**acs-17 – Fatty Acid CoA Synthetase family, Caenorhabditis elegans [Q18660]**

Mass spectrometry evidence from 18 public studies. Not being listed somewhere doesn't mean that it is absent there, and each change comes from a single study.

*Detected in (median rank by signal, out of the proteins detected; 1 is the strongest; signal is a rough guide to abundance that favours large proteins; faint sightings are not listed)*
dauer larva | rank 550 of 3100 (1 study)
young adult | rank 1300 of 5200 (2 studies, 1200 to 1400)
larva | rank 1100 of 3300 (1 study)
whole animal | rank 1500 of 5000 (3 studies, 920 to 2200)
whole organism | rank 1800 of 4100 (6 studies, 1100 to 2500)
whole body | rank 2100 of 5100 (4 studies, 1700 to 2400)

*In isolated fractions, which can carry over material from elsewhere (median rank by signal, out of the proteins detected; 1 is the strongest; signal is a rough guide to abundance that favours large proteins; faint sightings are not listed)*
whole-animal lysate, insoluble fraction | rank 610 of 2700 (1 study)
whole-animal lysate, soluble fraction | rank 920 of 4000 (1 study)

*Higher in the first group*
whole adult C. elegans worms; daf-2(e1370) vs wild type, both at day 15 of adulthood: 1.8× (n=4)

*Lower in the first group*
whole daf-2(e1370) mutant Caenorhabditis elegans larvae; L3 larvae (exiting dauer) vs dauer larvae: 4.2× (n=3)

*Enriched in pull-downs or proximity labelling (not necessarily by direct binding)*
streptavidin pull-downs from whole-worm lysates of Caenorhabditis elegans; SUTU-7::TurboID pull-down vs rab-3 promoter TurboID control pull-down: quantified only in SUTU-7 TurboID (n=3)